== Bacillus subtilis ynzC (UPF0291 protein YnzC) ==

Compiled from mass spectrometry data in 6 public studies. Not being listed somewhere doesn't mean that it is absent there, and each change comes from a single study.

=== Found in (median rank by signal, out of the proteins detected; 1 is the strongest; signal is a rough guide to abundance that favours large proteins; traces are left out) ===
  cultured cells  rank 480 of 1700 (4 studies, 240 to 620)
  spores and germinating cells  rank 700 of 1500 (1 study)
  pellicle biofilm  rank 1700 of 2500 (1 study)

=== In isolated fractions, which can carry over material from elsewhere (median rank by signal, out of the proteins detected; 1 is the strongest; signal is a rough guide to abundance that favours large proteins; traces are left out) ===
  cultured cells, soluble fraction  rank 330 of 1700 (1 study)

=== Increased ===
  Bacillus subtilis PY79 cells with clean deletion of rsbRA-rsbS and all other stressosome components; 3% ethanol (60 min) vs untreated, in stressosome deletion strain: 2.8× (n=3)
  Bacillus subtilis PY79 cells with stop codons in rsbRA and rsbS and deletion of other stressosome components; 3% ethanol (60 min) vs untreated, in rsbRA/rsbS stop-codon strain: 3.6× (n=3)

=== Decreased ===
  Bacillus subtilis PY79 wild-type cells; 3% ethanol (60 min) vs untreated: 1.5× (n=3)
  Bacillus subtilis PY79 cells with clean deletion of rsbRA-rsbS and all other stressosome components vs Bacillus subtilis PY79 wild-type cells; stressosome component deletion vs wild type, untreated: 2.2× (n=3)
  Bacillus subtilis PY79 cells with stop codons in rsbRA and rsbS and deletion of other stressosome components vs Bacillus subtilis PY79 wild-type cells; rsbRA and rsbS stop codons with other stressosome component deletions vs wild type, untreated: 1.8× (n=3)
  Bacillus subtilis 168 cells grown in LB; transition phase vs late exponential phase, wild type: 2.3× (n=4)
  pellicle biofilm of Bacillus subtilis NCIB 3610; 20 h vs 8 h of biofilm growth: 4.5× (n=3)